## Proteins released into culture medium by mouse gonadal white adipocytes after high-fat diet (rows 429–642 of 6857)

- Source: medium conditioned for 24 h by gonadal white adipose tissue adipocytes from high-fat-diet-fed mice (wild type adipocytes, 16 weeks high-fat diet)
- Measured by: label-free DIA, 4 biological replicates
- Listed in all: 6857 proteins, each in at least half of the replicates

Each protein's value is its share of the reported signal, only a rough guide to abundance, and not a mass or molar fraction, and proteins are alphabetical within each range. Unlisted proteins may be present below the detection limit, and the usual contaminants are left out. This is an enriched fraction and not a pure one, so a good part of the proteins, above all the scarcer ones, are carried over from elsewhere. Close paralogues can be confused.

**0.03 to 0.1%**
- Acyp2 (Acylphosphatase-2)
- Agpat2 (1-acyl-sn-glycerol-3-phosphate acyltransferase beta)
- Anxa4 (Annexin A4)
- Arpc2 (Actin-related protein 2/3 complex subunit 2)
- Clic1 (Chloride intracellular channel protein 1)
- Cox5a (Cytochrome c oxidase subunit 5A, mitochondrial)
- Cyrib (CYFIP-related Rac1 interactor B)
- Gnai1 (Guanine nucleotide-binding protein G(i) subunit alpha-1)
- H2az1 (Histone H2A.Z)
- Hadha (Trifunctional enzyme subunit alpha, mitochondrial)
- Hspa9 (Stress-70 protein, mitochondrial)
- Kctd12 (BTB/POZ domain-containing protein KCTD12)
- Mprip (Myosin phosphatase Rho-interacting protein)
- Msra (Mitochondrial peptide methionine sulfoxide reductase)
- Naxe (NAD(P)H-hydrate epimerase)
- Pabpc1 (Polyadenylate-binding protein 1)
- Prdx3 (Thioredoxin-dependent peroxide reductase, mitochondrial)
- Psmb4 (Proteasome subunit beta type-4)
- Rpl13 (Large ribosomal subunit protein eL13)
- Slc1a5 (Neutral amino acid transporter B(0))
- Snrnp70 (U1 small nuclear ribonucleoprotein 70 kDa)
- Snrpb (Small nuclear ribonucleoprotein-associated protein B)
- Sypl1 (Synaptophysin-like protein 1)
- Tbc1d8b (TBC1 domain family member 8B)
- Tfg (TFG protein)
- Tmsb4x (Thymosin beta-4)
- Txndc17 (Thioredoxin domain-containing protein 17)
- Ube2k (Ubiquitin-conjugating enzyme E2 K)

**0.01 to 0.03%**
- Acaa1a (3-ketoacyl-CoA thiolase A, peroxisomal)
- Acads (Short-chain specific acyl-CoA dehydrogenase, mitochondrial)
- Acadvl (Very long-chain specific acyl-CoA dehydrogenase, mitochondrial)
- Acp6 (Lysophosphatidic acid phosphatase type 6)
- Adh1 (Alcohol dehydrogenase 1)
- Adipoq (Adiponectin)
- Adk (Adenosine kinase)
- Adss1 (Adenylosuccinate synthetase isozyme 1)
- Aldh1a7 (Aldehyde dehydrogenase, cytosolic 1)
- Aldh3b2 (Aldehyde dehydrogenase family 3 member B2)
- Aldoart2 (Fructose-bisphosphate aldolase)
- Ap2b1 (AP-2 complex subunit beta)
- Apeh (Acylamino-acid-releasing enzyme)
- Arcn1 (Coatomer subunit delta)
- Arf5 (ADP-ribosylation factor 5)
- Arpc1b (Actin-related protein 2/3 complex subunit 1B)
- Asah1 (Acid ceramidase)
- Asph (Aspartyl/asparaginyl beta-hydroxylase)
- Atp1b3 (Sodium/potassium-transporting ATPase subunit beta-3)
- Atp5f1c (ATP synthase subunit gamma)
- Atp5me (ATP synthase F(0) complex subunit e, mitochondrial)
- Atp5mf (ATP synthase F(0) complex subunit f, mitochondrial)
- Atp5po (ATP synthase peripheral stalk subunit OSCP, mitochondrial)
- Atp6v1e1 (V-type proton ATPase subunit E 1)
- Atp6v1f (V-type proton ATPase subunit F)
- Atp6v1g1 (V-type proton ATPase subunit G 1)
- Bcat2 (Branched-chain-amino-acid aminotransferase, mitochondrial)
- Blmh (Bleomycin hydrolase)
- Bsg (Basigin)
- Ca1 (Carbonic anhydrase 1)
- Ca5b (Carbonic anhydrase 5B, mitochondrial)
- Calu (Calumenin)
- Cand1 (Cullin-associated NEDD8-dissociated protein 1)
- Ccl2 (C-C motif chemokine 2)
- Cd93 (Complement component C1q receptor)
- Chp1 (Calcineurin B homologous protein 1)
- Clic4 (Chloride intracellular channel protein 4)
- Clic6 (Chloride intracellular channel protein 6)
- Col15a1 (Collagen alpha-1(XV) chain)
- Col4a2 (Collagen alpha-2(IV) chain)
- Col4a3 (Collagen alpha-3(IV) chain)
- Copa (Coatomer subunit alpha)
- Cope (Coatomer subunit epsilon)
- Coro1b (Coronin-1B)
- Cox4i1 (Cytochrome c oxidase subunit 4 isoform 1, mitochondrial)
- Cox6c (Cytochrome c oxidase subunit 6C)
- Ctsa (Lysosomal protective protein)
- Ctsc (Dipeptidyl peptidase 1)
- Cttn (Src substrate cortactin)
- Cuta (Protein CutA)
- Dcn (Decorin)
- Dcps (m7GpppX diphosphatase)
- Dnpep (Aspartyl aminopeptidase)
- Dst (Dystonin)
- Dync1h1 (Cytoplasmic dynein 1 heavy chain 1)
- Echs1 (Enoyl-CoA hydratase, mitochondrial)
- Ecpas (Proteasome adapter and scaffold protein ECM29)
- Eef1b (Elongation factor 1-beta)
- Eif3a (Eukaryotic translation initiation factor 3 subunit A)
- Elmo1 (Engulfment and cell motility protein 1)
- Etf1 (Eukaryotic peptide chain release factor subunit 1)
- Evl (Ena/VASP-like protein)
- F13a1 (Coagulation factor XIII A chain)
- Fis1 (Mitochondrial fission 1 protein)
- Flnb (Filamin-B)
- Gabarapl2 (Gamma-aminobutyric acid receptor-associated protein-like 2)
- Ganab (Neutral alpha-glucosidase AB)
- Gatd3 (Glutamine amidotransferase-like class 1 domain-containing protein 3, mitochondrial)
- Gbp2 (Guanylate-binding protein 2)
- Gcsh (Glycine cleavage system H protein, mitochondrial)
- Gdi1 (Rab GDP dissociation inhibitor alpha)
- Glrx3 (Glutaredoxin-3)
- Gna13 (Guanine nucleotide-binding protein subunit alpha-13)
- Gnai2 (Guanine nucleotide-binding protein G(i) subunit alpha-2)
- Gnas (Guanine nucleotide-binding protein G(s) subunit alpha isoforms short)
- Gnb2 (Guanine nucleotide-binding protein G(I)/G(S)/G(T) subunit beta-2)
- Got2 (Aspartate aminotransferase, mitochondrial)
- Grb2 (Growth factor receptor-bound protein 2)
- Gsr (Glutathione reductase, mitochondrial)
- Gss (Glutathione synthetase)
- Gstp1 (Glutathione S-transferase P 1)
- Gstz1 (Maleylacetoacetate isomerase)
- Hibadh (3-hydroxyisobutyrate dehydrogenase, mitochondrial)
- Hibch (3-hydroxyisobutyryl-CoA hydrolase, mitochondrial)
- Hm13 (Signal peptide peptidase)
- Hmox2 (Heme oxygenase 2)
- Hnrnpa0 (Heterogeneous nuclear ribonucleoprotein A0)
- Hnrnpa3 (Heterogeneous nuclear ribonucleoprotein A3)
- Hnrnpl (Heterogeneous nuclear ribonucleoprotein L)
- Hsbp1 (Heat shock factor-binding protein 1)
- Hspa4 (Heat shock 70 kDa protein 4)
- Hsph1 (Heat shock protein 105 kDa)
- Ide (Insulin-degrading enzyme)
- Idh3a (Isocitrate dehydrogenase [NAD] subunit alpha, mitochondrial)
- Ifit1 (Antiviral innate immune response effector IFIT1)
- Ipo5 (Importin-5)
- Iqcf3
- Isg15 (Ubiquitin-like protein ISG15)
- Isoc1 (Isochorismatase domain-containing protein 1)
- Itga7 (Integrin alpha-7)
- Kpnb1 (Importin subunit beta-1)
- Lamtor2 (Ragulator complex protein LAMTOR2)
- Lgmn (Legumain)
- Lipe (Hormone-sensitive lipase)
- Lman2 (Vesicular integral-membrane protein VIP36)
- Lmnb1 (Lamin-B1)
- Lrp1 (Prolow-density lipoprotein receptor-related protein 1)
- Mfap5 (Microfibrillar-associated protein 5)
- Mpdu1 (Mannose-P-dolichol utilization defect 1 protein)
- Mydgf (Myeloid-derived growth factor)
- Myl12a (Myosin, light chain 12A, regulatory, non-sarcomeric)
- Myo18b (Myosin XVIIIb)
- Nsdhl (Sterol-4-alpha-carboxylate 3-dehydrogenase, decarboxylating)
- Ogdh (2-oxoglutarate dehydrogenase complex component E1)
- Pcbp1 (Poly(rC)-binding protein 1)
- Pcna (Proliferating cell nuclear antigen)
- Pdcd6ip (Programmed cell death 6-interacting protein)
- Pdia4 (Protein disulfide-isomerase A4)
- Pea15 (Astrocytic phosphoprotein PEA-15)
- Pitpna (Phosphatidylinositol transfer protein alpha isoform)
- Plin4 (Perilipin-4)
- Por (NADPH--cytochrome P450 reductase)
- Postn (Periostin)
- Ppic (Peptidyl-prolyl cis-trans isomerase C)
- Ppp1r13b (Apoptosis-stimulating of p53 protein 1)
- Ppp2r1a (Serine/threonine-protein phosphatase 2A 65 kDa regulatory subunit A alpha isoform)
- Prkcsh (Glucosidase 2 subunit beta)
- Procr (Endothelial protein C receptor)
- Prps2 (Ribose-phosphate pyrophosphokinase 2)
- Psmb3 (Proteasome subunit beta type-3)
- Psmb8 (Proteasome subunit beta type-8)
- Psme2 (Proteasome activator complex subunit 2)
- Pycard (Apoptosis-associated speck-like protein containing a CARD)
- Rab1a (Ras-related protein Rab-1A)
- Rab1b (Ras-related protein Rab-1B)
- Rars1 (Arginine--tRNA ligase, cytoplasmic)
- Rnf114 (E3 ubiquitin-protein ligase RNF114)
- Rnf13 (E3 ubiquitin-protein ligase RNF13)
- Rnpep (Aminopeptidase B)
- Rpl14 (Large ribosomal subunit protein eL14)
- Rpl18 (Large ribosomal subunit protein eL18)
- Rpl22 (Large ribosomal subunit protein eL22)
- Rpl23 (Large ribosomal subunit protein uL14)
- Rpl6 (Large ribosomal subunit protein eL6)
- Rpl7a (Large ribosomal subunit protein eL8)
- Rplp1 (Large ribosomal subunit protein P1)
- Rps12 (Small ribosomal subunit protein eS12)
- Rps25 (Small ribosomal subunit protein eS25)
- Rps26 (Small ribosomal subunit protein eS26)
- Rps3a (Small ribosomal subunit protein eS1)
- Rps6 (Small ribosomal subunit protein eS6)
- Rps9 (Small ribosomal subunit protein uS4)
- Rpsa (Small ribosomal subunit protein uS2)
- Rrbp1 (Ribosome-binding protein 1)
- Sec61a1 (Protein transport protein Sec61 subunit alpha isoform 1)
- Sec61b (Protein transport protein Sec61 subunit beta)
- Septin7 (Septin-7)
- Serpinb9b (R86)
- Set (Protein SET)
- Sirpa (Tyrosine-protein phosphatase non-receptor type substrate 1)
- Slc25a24 (Mitochondrial adenyl nucleotide antiporter SLC25A24)
- Snrpd2 (Small nuclear ribonucleoprotein Sm D2)
- Snrpd3 (Small nuclear ribonucleoprotein Sm D3)
- Sqstm1 (Sequestosome-1)
- Sub1 (Activated RNA polymerase II transcriptional coactivator p15)
- Taf6l (TAF6-like RNA polymerase II p300/CBP-associated factor-associated factor 65 kDa subunit 6L)
- Tbca (Tubulin-specific chaperone A)
- Tecr (Very-long-chain enoyl-CoA reductase)
- Tmem109 (Voltage-gated monoatomic cation channel TMEM109)
- Tmem43 (Transmembrane protein 43)
- Tomm20 (Mitochondrial import receptor subunit TOM20 homolog)
- Tpd52 (Tumor protein D52)
- Tuba4a (Tubulin alpha-4A chain)
- Tubb4b (Tubulin beta-4B chain)
- Twf2 (Twinfilin-2)
- Txndc12 (Thioredoxin domain-containing protein 12)
- Uba3 (NEDD8-activating enzyme E1 catalytic subunit)
- Ube2d1 (Ubiquitin-conjugating enzyme E2 D1)
- Ube2d2 (Ubiquitin-conjugating enzyme E2 D2)
- Ubxn1 (UBX domain-containing protein 1)
- Uqcrc1 (Cytochrome b-c1 complex subunit 1, mitochondrial)
- Uqcrfs1 (Cytochrome b-c1 complex subunit Rieske, mitochondrial)
- Usp14 (Ubiquitin carboxyl-terminal hydrolase 14)
- Utrn (Utrophin)
- Vdac2 (Non-selective voltage-gated ion channel VDAC2)
- Vps35 (Vacuolar protein sorting-associated protein 35)